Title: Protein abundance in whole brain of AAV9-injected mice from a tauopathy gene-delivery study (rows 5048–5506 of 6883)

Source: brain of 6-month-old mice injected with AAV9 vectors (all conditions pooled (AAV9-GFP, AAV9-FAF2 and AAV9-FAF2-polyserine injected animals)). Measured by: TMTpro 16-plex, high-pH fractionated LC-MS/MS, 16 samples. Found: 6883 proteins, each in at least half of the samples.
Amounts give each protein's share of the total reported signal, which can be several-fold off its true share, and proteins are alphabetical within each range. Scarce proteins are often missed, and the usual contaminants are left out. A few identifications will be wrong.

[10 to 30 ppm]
Gene	Protein name
Aaas	Aladin
Aars2	Alanine--tRNA ligase, mitochondrial
Aasdhppt	L-aminoadipate-semialdehyde dehydrogenase-phosphopantetheinyl transferase
Acox3	Peroxisomal acyl-coenzyme A oxidase 3
Actl6a	Actin-like protein 6A
Ada	Adenosine deaminase
Adgrg1	Adhesion G-protein coupled receptor G1
Adpgk	ADP-dependent glucokinase
Agbl4	Cytosolic carboxypeptidase 6
Agt	Angiotensinogen
Ankh	Mineralization regulator ANKH
Ankrd13d	Ankyrin repeat domain-containing protein 13D
Ankrd44	Serine/threonine-protein phosphatase 6 regulatory ankyrin repeat subunit B
Anks1a	Ankyrin repeat and SAM domain-containing protein 1A
Aoc3/Aoc2	Amine oxidase [copper-containing] 3
Apoc3	Apolipoprotein C-III
Apoh	Beta-2-glycoprotein 1
Arhgap31	Rho GTPase-activating protein 31
Arhgef4	Rho guanine nucleotide exchange factor 4
Atp1a4	Sodium/potassium-transporting ATPase subunit alpha-4
Aup1	Lipid droplet-regulating VLDL assembly factor AUP1
Avil	Advillin
B3glct	Beta-1,3-glucosyltransferase
Bace1	Beta-secretase 1
Bad	Bcl2-associated agonist of cell death
Bbs2	BBSome complex member BBS2
Bche	Cholinesterase
Bet1l	BET1-like protein
Bod1	Biorientation of chromosomes in cell division protein 1
Bola1	BolA-like protein 1
Borcs7	BLOC-1-related complex subunit 7
Brap	BRCA1-associated protein
Btf3	Transcription factor BTF3
Btf3l4	Transcription factor BTF3 homolog 4
Bud31	Protein BUD31 homolog
Ca10	Carbonic anhydrase-related protein 10
Ca3	Carbonic anhydrase 3
Ca5b	Carbonic anhydrase 5B, mitochondrial
Cacnb2	Voltage-dependent L-type calcium channel subunit beta-2
Camlg	Guided entry of tail-anchored proteins factor CAMLG
Cand2	Cullin-associated NEDD8-dissociated protein 2
Casq2	Calsequestrin-2
Ccdc184	Coiled-coil domain-containing protein 184
Ccdc186	Coiled-coil domain-containing protein 186
Ccdc9	Coiled-coil domain containing 9
Ccm2	Cerebral cavernous malformations protein 2 homolog
Ccp110	Centriolar coiled-coil protein of 110 kDa
Cd1d1/Cd1d2	Antigen-presenting glycoprotein CD1d1
Cd34	Hematopoietic progenitor cell antigen CD34
Cd38	ADP-ribosyl cyclase/cyclic ADP-ribose hydrolase 1
Cda	Cytidine deaminase
Cdh18	Cadherin 18
Cdh19	Cadherin 19, type 2
Celsr2	Cadherin EGF LAG seven-pass G-type receptor 2
Cenpe	Centromere-associated protein E
Cep112	Centrosomal protein of 112 kDa
Cfb	Complement factor B
Chac2	Putative glutathione-specific gamma-glutamylcyclotransferase 2
Chd8	Chromodomain-helicase-DNA-binding protein 8
Chrna4	Neuronal acetylcholine receptor subunit alpha-4
Cmc1	COX assembly mitochondrial protein homolog
Cmip	C-Maf-inducing protein
Cnn2	Calponin-2
Cnot11	CCR4-NOT transcription complex subunit 11
Cobl	Protein cordon-bleu
Cog1	Conserved oligomeric Golgi complex subunit 1
Cog2	Conserved oligomeric Golgi complex subunit 2
Commd7	COMM domain-containing protein 7
Commd9	COMM domain-containing protein 9
Coq3	Ubiquinone biosynthesis O-methyltransferase, mitochondrial
Cpsf3	Cleavage and polyadenylation specificity factor subunit 3
Crnkl1	Crooked neck-like protein 1
Crtc3	CREB-regulated transcription coactivator 3
Csmd1	CUB and sushi domain-containing protein 1
Csrp2	Cysteine and glycine-rich protein 2
Cstf2t	Cleavage stimulation factor subunit 2 tau variant
Ctdspl2	CTD small phosphatase-like protein 2
Ctr9	RNA polymerase-associated protein CTR9 homolog
Ctsl	Procathepsin L
Cwc27	Spliceosome-associated protein CWC27 homolog
Cwf19l1	CWF19-like protein 1
Cyp2s1	Cytochrome P450 2S1
Cystm1	Cysteine-rich and transmembrane domain-containing protein 1
Dab1	Disabled homolog 1
Dcc	Netrin receptor DCC
Dcun1d1	DCN1-like protein 1
Dcun1d5	DCN1-like protein 5
Ddrgk1	DDRGK domain-containing protein 1
Dennd6b	Protein DENND6B
Depdc5	GATOR1 complex protein DEPDC5
Deptor	DEP domain-containing mTOR-interacting protein
Dhrs11	Dehydrogenase/reductase SDR family member 11
Dipk1b	Divergent protein kinase domain 1B
Dlgap5	Disks large-associated protein 5
Dmac2	Distal membrane-arm assembly complex protein 2
Dnajc2	DnaJ homolog subfamily C member 2
Dnajc28	DnaJ homolog subfamily C member 28
Dner	Delta and Notch-like epidermal growth factor-related receptor
Dop1b	Protein DOP1B
Dpm3	Dolichol-phosphate mannosyltransferase subunit 3
Dpy19l1	Protein C-mannosyl-transferase DPY19L1
Dstyk	Dual serine/threonine and tyrosine protein kinase
Dusp23	Dual specificity protein phosphatase 23
Ece1	Endothelin-converting enzyme 1
Ednrb	Endothelin receptor type B
Efnb3	Ephrin-B3
Ei24	Etoposide-induced protein 2.4
Elmod2	ELMO domain-containing protein 2
Eloa	Elongin-A
Elp5	Elongator complex protein 5
Eml6	Echinoderm microtubule-associated protein-like 6
Entpd3	Ectonucleoside triphosphate diphosphohydrolase 3
Entpd6	Ectonucleoside triphosphate diphosphohydrolase 6
Epb41l4b	Band 4.1-like protein 4B
Ephb6	Ephrin type-B receptor 6
Erbb4	Receptor tyrosine-protein kinase erbB-4
Ercc6l	DNA excision repair protein ERCC-6-like
Erg28	Ergosterol biosynthetic protein 28 homolog
Esrp2	Epithelial splicing regulatory protein 2
Evi5	Ecotropic viral integration site 5
Fam107a	Actin-associated protein FAM107A
Fam20b	Glycosaminoglycan xylosylkinase
Fam50a	Protein FAM50A
Faxc	Failed axon connections homolog
Fbxl17	F-box/LRR-repeat protein 17
Fbxl4	F-box/LRR-repeat protein 4
Fermt3	Fermitin family homolog 3
Fgd4	FYVE, RhoGEF and PH domain-containing protein 4
Fgf13	Fibroblast growth factor 13
Fgfr2	Fibroblast growth factor receptor
Fgfr3	Fibroblast growth factor receptor 3
Flrt3	Leucine-rich repeat transmembrane protein FLRT3
Frmd8	FERM domain-containing protein 8
Frs3	Fibroblast growth factor receptor substrate 3
Fv1	Friend virus susceptibility protein 1
Garem1	GRB2-associated and regulator of MAPK protein
Gas2	Growth arrest-specific protein 2
Gdpd5	Glycerophosphodiester phosphodiesterase domain-containing protein 5
Ghdc	GH3 domain-containing protein
Gm56451	Predicted gene, 56451
Gne	Bifunctional UDP-N-acetylglucosamine 2-epimerase/N-acetylmannosamine kinase
Gng8	Guanine nucleotide-binding protein G(I)/G(S)/G(O) subunit gamma-8
Golph3l	Golgi phosphoprotein 3-like
Gpr107	Protein GPR107
Gramd4	GRAM domain-containing protein 4
Gstm4	Glutathione S-transferase Mu 4
Hapln3	Hyaluronan and proteoglycan link protein 3
Hebp2	Heme-binding protein 2
Hhatl	Protein-cysteine N-palmitoyltransferase HHAT-like protein
Hmgcs2	Hydroxymethylglutaryl-CoA synthase, mitochondrial
Hopx	Homeodomain-only protein
Hspa14	Heat shock 70 kDa protein 14
Hspb8	Heat shock protein beta-8
Hykk	Hydroxylysine kinase
Hypk	Huntingtin-interacting protein K
Ift81	Intraflagellar transport protein 81 homolog
Ighg2c	Ig gamma-2A chain C region secreted form
Ighg3	Ig gamma-3 chain C region
Ighv1-31	Ig heavy chain V region J558
Il1rapl1	Interleukin-1 receptor accessory protein-like 1
Il33	Interleukin-33
Inhca	Inhibitor of carbonic anhydrase
Inppl1	Phosphatidylinositol 3,4,5-trisphosphate 5-phosphatase 2
Ip6k1	Inositol hexakisphosphate kinase 1
Irf2bp1	Interferon regulatory factor 2-binding protein 1
Irf2bpl	Probable E3 ubiquitin-protein ligase IRF2BPL
Irgm1	Immunity-related GTPase family M protein 1
Isy1	Pre-mRNA-splicing factor ISY1 homolog
Itpkb	Kinase
Ivns1abp	Influenza virus NS1A-binding protein homolog
Jak2	Tyrosine-protein kinase JAK2
Jcad	Junctional cadherin 5-associated protein
Jmjd1c	Probable JmjC domain-containing histone demethylation protein 2C
Josd2	Josephin-2
Jph4	Junctophilin-4
Kat7	Histone acetyltransferase KAT7
Kat8	Histone acetyltransferase KAT8
Kcna6	Potassium voltage-gated channel subfamily A member 6
Kcnj4	Inward rectifier potassium channel 4
Kcnq5	Potassium voltage-gated channel subfamily KQT member 5
Khk	Ketohexokinase
Kirrel3	Kin of IRRE-like protein 3
Larp4	La-related protein 4
Ldhd	Probable D-lactate dehydrogenase, mitochondrial
Lgals3	Galectin-3
Lias	Lipoyl synthase, mitochondrial
Lig3	DNA ligase 3
Lpin1	Phosphatidate phosphatase LPIN1
Lpp	Lipoma-preferred partner homolog
Lrfn5	Leucine-rich repeat and fibronectin type-III domain-containing protein 5
Lrig1	Leucine-rich repeats and immunoglobulin-like domains protein 1
Lrp1b	Low-density lipoprotein receptor-related protein 1B
Lrrc73	Leucine-rich repeat-containing protein 73
Lrrc8b	Volume-regulated anion channel subunit LRRC8B
Lrrn1	Leucine-rich repeat neuronal protein 1
Lrrtm2	Leucine-rich repeat transmembrane neuronal protein 2
Lrrtm4	Leucine-rich repeat transmembrane neuronal protein 4
Lsm12	Protein LSM12
Lyrm7	Complex III assembly factor LYRM7
Lyst	Lysosomal-trafficking regulator
Man1a2	Mannosyl-oligosaccharide 1,2-alpha-mannosidase IB
Man2b1	Lysosomal alpha-mannosidase
Maneal	Glycoprotein endo-alpha-1,2-mannosidase-like protein
Matn4	Matrilin-4
Mcat	Malonyl-CoA-acyl carrier protein transacylase, mitochondrial
Mcc	Mutated in colorectal cancers
Mepce	7SK snRNA methylphosphate capping enzyme
Mfsd6	Major facilitator superfamily domain-containing protein 6
Mgst1	Microsomal glutathione S-transferase 1
Mme	Neprilysin
Mms19	MMS19 nucleotide excision repair protein homolog
Mon1b	Vacuolar fusion protein MON1 homolog B
Morf4l1	Mortality factor 4-like protein 1
Mrpl14	Large ribosomal subunit protein uL14m
Mrpl35	Large ribosomal subunit protein bL35m
Mrpl42	Large ribosomal subunit protein mL42
Mrpl53	Large ribosomal subunit protein mL53
Mrpl57	Large ribosomal subunit protein mL63
Mrps10	Small ribosomal subunit protein uS10m
Mrps11	Small ribosomal subunit protein uS11m
Mrps12	Small ribosomal subunit protein uS12m
Mrps18a	Large ribosomal subunit protein mL66
Mrps18b	Small ribosomal subunit protein mS40
Mrps2	Small ribosomal subunit protein uS2m
Mrps24	Small ribosomal subunit protein uS3m
Msto1	Protein misato homolog 1
Mtco1	Cytochrome c oxidase subunit 1
Mthfd2l	Bifunctional methylenetetrahydrofolate dehydrogenase/cyclohydrolase 2, mitochondrial
Mtmr3	Phosphatidylinositol-3,5-bisphosphate 3-phosphatase MTMR3
Mtpap	Poly(A) RNA polymerase, mitochondrial
Mul1	Mitochondrial ubiquitin ligase activator of NFKB 1
Mxra7	Matrix-remodeling-associated protein 7
Myl1	Myosin light chain 1/3, skeletal muscle isoform
Myorg	Myogenesis-regulating glycosidase
Naa20	N-alpha-acetyltransferase 20
Naaa	N-acylethanolamine-hydrolyzing acid amidase
Ndc1	Nucleoporin NDC1
Nek6	Serine/threonine-protein kinase Nek6
Nelfa	Negative elongation factor A
Neto2	Neuropilin and tolloid-like protein 2
Nexn	Nexilin
Nfat5	Nuclear factor of activated T-cells 5
Nfyc	Nuclear transcription factor Y subunit gamma
Nipal3	NIPA-like protein 3
Nmd3	60S ribosomal export protein NMD3
Nme7	Nucleoside diphosphate kinase homolog 7
Npc1	NPC intracellular cholesterol transporter 1
Npdc1	Neural proliferation differentiation and control protein 1
Nr2c2	Nuclear receptor subfamily 2 group C member 2
Nrn1	Neuritin
Nrp1	Neuropilin-1
Nrsn1	Neurensin-1
Nsg1	Neuronal vesicle trafficking-associated protein 1
Ntrk3	NT-3 growth factor receptor
Nup62	Nuclear pore glycoprotein p62
Orai2	Protein orai-2
Orm1/Orm2	Alpha-1-acid glycoprotein 1
Ormdl2/Ormdl3	ORM1-like protein 2
Osbpl11	Oxysterol-binding protein-related protein 11
Osbpl3	Oxysterol-binding protein-related protein 3
Oxa1l	Mitochondrial inner membrane protein OXA1L
P4ha1	Prolyl 4-hydroxylase subunit alpha-1
Pald1	Paladin
Papola/Papolb	Poly(A) polymerase alpha
Paqr4	Progestin and adipoQ receptor family member 4
Pars2	Probable proline--tRNA ligase, mitochondrial
Pbxip1	Pre-B-cell leukemia transcription factor-interacting protein 1
Pcdhgc3	Protocadherin gamma-C3
Pcyt1a	Choline-phosphate cytidylyltransferase A
Pde5a	cGMP-specific 3',5'-cyclic phosphodiesterase
Pde8b	High affinity cAMP-specific and IBMX-insensitive 3',5'-cyclic phosphodiesterase 8B
Pdlim7	PDZ and LIM domain protein 7
Pds5a	Sister chromatid cohesion protein PDS5 homolog A
Pdyn	Proenkephalin-B
Pex11b	Peroxisomal membrane protein 11B
Pgam2	Phosphoglycerate mutase 2
Phkg2	Phosphorylase b kinase gamma catalytic chain, liver/testis isoform
Phyh	Phytanoyl-CoA dioxygenase, peroxisomal
Phyhd1	Phytanoyl-CoA dioxygenase domain-containing protein 1
Pigk	GPI-anchor transamidase
Pih1d1	PIH1 domain-containing protein 1
Pik3c2a	Phosphatidylinositol 4-phosphate 3-kinase C2 domain-containing subunit alpha
Pik3r2	Phosphatidylinositol 3-kinase regulatory subunit beta
Pip4p2	Type 2 phosphatidylinositol 4,5-bisphosphate 4-phosphatase
Pja1	E3 ubiquitin-protein ligase Praja-1
Pla2g15	Lysosomal phospholipase A and acyltransferase
Plcxd2	PI-PLC X domain-containing protein 2
Plekhb2	Pleckstrin homology domain-containing family B member 2
Plppr1	Phospholipid phosphatase-related protein type 1
Plscr1	Phospholipid scramblase 1
Plscr3	Phospholipid scramblase 3
Pnisr	Arginine/serine-rich protein PNISR
Pofut2	GDP-fucose protein O-fucosyltransferase 2
Pold1	DNA polymerase delta catalytic subunit
Polr2k	DNA-directed RNA polymerases I, II, and III subunit RPABC4
Pon1	Serum paraoxonase/arylesterase 1
Pon3	Serum paraoxonase/lactonase 3
Ppil3	Peptidyl-prolyl cis-trans isomerase-like 3
Ppil4	Peptidyl-prolyl cis-trans isomerase-like 4
Ppp1r8	Nuclear inhibitor of protein phosphatase 1
Ppp4r3a	Serine/threonine-protein phosphatase 4 regulatory subunit 3A
Prkcz	Protein kinase C zeta type
Prrc1	Protein PRRC1
Psme3	Proteasome activator complex subunit 3
Ptcd2	Pentatricopeptide repeat-containing protein 2, mitochondrial
Ptpdc1	Protein tyrosine phosphatase domain-containing protein 1
Ptpn2	Tyrosine-protein phosphatase non-receptor type 2
Ptprk	Receptor-type tyrosine-protein phosphatase kappa
Pts	6-pyruvoyl tetrahydrobiopterin synthase
Pxk	PX domain-containing protein kinase-like protein
Q80X32	UPF0461 protein C5orf24 homolog
Q91WD4	UPF0415 protein C7orf25 homolog
Q91WE4	UPF0729 protein C18orf32 homolog
Q922M7	Ashwin
Qtrt1	Queuine tRNA-ribosyltransferase catalytic subunit 1
Rabac1	Prenylated Rab acceptor protein 1
Rabepk	Rab9 effector protein with kelch motifs
Raf1	RAF proto-oncogene serine/threonine-protein kinase
Rbm5	RNA-binding protein 5
Rbm6	RNA binding motif protein 6
Rcan2	Calcipressin-2
Rcbtb1	RCC1 and BTB domain-containing protein 1
Reep3	Receptor expression-enhancing protein 3
Rell2	RELT-like protein 2
Renbp	N-acylglucosamine 2-epimerase
Rgs12	Regulator of G-protein signaling 12
Rgs3	Regulator of G-protein signaling 3
Rhot2	Mitochondrial Rho GTPase 2
Ring1	E3 ubiquitin-protein ligase RING1
Rnf112	RING finger protein 112
Rnf13	E3 ubiquitin-protein ligase RNF13
Rnf167	E3 ubiquitin-protein ligase RNF167
Rspry1	RING finger and SPRY domain-containing protein 1
Rtn4r	Reticulon-4 receptor
Saraf	Store-operated calcium entry-associated regulatory factor
Scamp2	Secretory carrier-associated membrane protein 2
Scn3b	Sodium channel regulatory subunit beta-3
Sdc2	Syndecan-2
Sdf2	Stromal cell-derived factor 2
Sdf2l1	Stromal cell-derived factor 2-like protein 1
Selenof	Selenoprotein F
Sema4b	Semaphorin-4B
Sema4f	Semaphorin-4F
Serping1	Plasma protease C1 inhibitor
Sh3bp5l	SH3 domain-binding protein 5-like
Sh3pxd2b	SH3 and PX domain-containing protein 2B
Sidt1	SID1 transmembrane family member 1
Slc13a3	Na(+)/dicarboxylate cotransporter 3
Slc20a1	Sodium-dependent phosphate transporter 1
Slc25a35	Solute carrier family 25 member 35
Slc25a40	Mitochondrial glutathione transporter SLC25A40
Slc33a1	Acetyl-coenzyme A transporter 1
Slc4a1ap	Solute carrier family 4 (anion exchanger), member 1, adaptor protein
Slc4a7	Sodium bicarbonate cotransporter 3
Slc5a7	High affinity choline transporter 1
Slc6a2	Sodium-dependent noradrenaline transporter
Slit2	Slit homolog 2 protein
Slitrk5	SLIT and NTRK-like protein 5
Smarcb1	SWI/SNF-related matrix-associated actin-dependent regulator of chromatin subfamily B member 1
Smc1b	Structural maintenance of chromosomes protein 1B
Smpdl3b	Acid sphingomyelinase-like phosphodiesterase 3b
Snrnp27	U4/U6.U5 small nuclear ribonucleoprotein 27 kDa protein
Snx13	Sorting nexin-13
Snx25	Sorting nexin-25
Snx9	Sorting nexin-9
Spata2	Spermatogenesis-associated protein 2
Spcs3	Signal peptidase complex subunit 3
Specc1l	Cytospin-A
Sphk2	Sphingosine kinase 2
Spin1	Spindlin-1
Srebf2	Sterol regulatory element-binding protein 2
Srp19	Signal recognition particle 19 kDa protein
Srsf9	Serine/arginine-rich splicing factor 9
Ssh2	Protein phosphatase Slingshot homolog 2
Stag1	Cohesin subunit SA-1
Stk25	Serine/threonine-protein kinase 25
Stmn4	Stathmin-4
Stx2	Syntaxin-2
Stx3	Syntaxin-3
Sun1	SUN domain-containing protein 1
Svop	Synaptic vesicle 2-related protein
Swi5	DNA repair protein SWI5 homolog
Syt6	Synaptotagmin-6
Syvn1	E3 ubiquitin-protein ligase synoviolin
Tango2	Transport and Golgi organization 2 homolog
Tbc1d1	TBC1 domain family member 1
Tbc1d23	TBC1 domain family member 23
Tbr1	T-box brain protein 1
Tceal1	Transcription elongation factor A protein-like 1
Tcf20	Transcription factor 20
Terf2	Telomeric repeat-binding factor 2
Tesc	Calcineurin B homologous protein 3
Thoc1	THO complex subunit 1
Timm10b	Mitochondrial import inner membrane translocase subunit Tim10 B
Timm22	Mitochondrial import inner membrane translocase subunit Tim22
Timm8a1/Timm8a2	Mitochondrial import inner membrane translocase subunit Tim8 A
Tle5	TLE family member 5
Tmco1	Calcium load-activated calcium channel
Tmeff1	Tomoregulin-1
Tmem240	Transmembrane protein 240
Tmem43	Transmembrane protein 43
Tmt1a	Methyltransferase like 7A1
Tmub1	Transmembrane and ubiquitin-like domain-containing protein 1
Tnip1	TNFAIP3-interacting protein 1
Tnrc6b	Trinucleotide repeat-containing gene 6B protein
Top3b	DNA topoisomerase 3-beta-1
Tpgs1	Tubulin polyglutamylase complex subunit 1
Trmt6	tRNA (adenine(58)-N(1))-methyltransferase non-catalytic subunit TRM6
Tsc22d2	TSC22 domain family protein 2
Tsc22d4	Tsc22 domain family, member 4
Tstd3	Thiosulfate sulfurtransferase/rhodanese-like domain-containing protein 3
Ttc5	Tetratricopeptide repeat protein 5
Ttpal	Alpha-tocopherol transfer protein-like
Tub	Tubby protein
Tuba3a	Tubulin alpha-3 chain
Tubb1	Tubulin beta-1 chain
Tubg1	Tubulin gamma-1 chain
Tut7	Terminal uridylyltransferase 7
Twnk	Twinkle mtDNA helicase
Txnl4a	Thioredoxin-like protein 4A
Txnrd3	Thioredoxin reductase 3
Ubap1	Ubiquitin-associated protein 1
Ubap2	Ubiquitin-associated protein 2
Ube2b	Ubiquitin-conjugating enzyme E2 B
Ube2d1	Ubiquitin-conjugating enzyme E2 D1
Ube2g1	Ubiquitin-conjugating enzyme E2 G1
Ubr5	E3 ubiquitin-protein ligase UBR5
Ufm1	Ubiquitin-fold modifier 1
Ugcg	Ceramide glucosyltransferase
Unc5a	Netrin receptor UNC5A
Usp13	Ubiquitin carboxyl-terminal hydrolase 13
Usp20	Ubiquitin carboxyl-terminal hydrolase 20
Usp54	Ubiquitin carboxyl-terminal hydrolase 54
Vangl2	Vang-like protein 2
Vma21	Vacuolar ATPase assembly integral membrane protein Vma21
Vma22	Vacuolar ATPase assembly protein VMA22
Vps37c	Vacuolar protein sorting-associated protein 37C
Vps72	Vacuolar protein sorting-associated protein 72 homolog
Vps9d1	VPS9 domain-containing protein 1
Vtn	Vitronectin
Vwa1	von Willebrand factor A domain-containing protein 1
Wac	WW domain-containing adapter protein with coiled-coil
Washc3	WASH complex subunit 3
Wdr17	WD repeat domain 17
Wdr81	WD repeat-containing protein 81
Wipi1	WD repeat domain phosphoinositide-interacting protein 1
Wnk3	Serine/threonine-protein kinase WNK3
Xxylt1	Xyloside xylosyltransferase 1
Yjefn3	YjeF N-terminal domain-containing protein 3
Ythdc1	YTH domain-containing protein 1
Zc3h14	Zinc finger CCCH domain-containing protein 14
Zcchc17	Zinc finger CCHC domain-containing protein 17
Zdhhc20	Palmitoyltransferase ZDHHC20
Zdhhc5	Palmitoyltransferase ZDHHC5
Zfyve19	Abscission/NoCut checkpoint regulator
Zmat4	Zinc finger matrin-type protein 4
Zmynd11	Zinc finger MYND domain-containing protein 11
Znf622	Cytoplasmic 60S subunit biogenesis factor ZNF622
Znrd2	Protein ZNRD2